# CL 72:10

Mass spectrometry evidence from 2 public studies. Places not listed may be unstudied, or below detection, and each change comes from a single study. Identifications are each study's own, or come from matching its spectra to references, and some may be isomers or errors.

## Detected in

* BT-549 cells (Homo sapiens) — 1 study
* inguinal adipose tissue (Mus musculus) — 1 study
* perigonadal adipose tissue (Mus musculus) — 1 study

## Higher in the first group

* human BT-549 breast cancer cells; eleostearic acid (25 µM, 8 h) vs vehicle, both with non-targeting siRNA: 1.8× (n=3)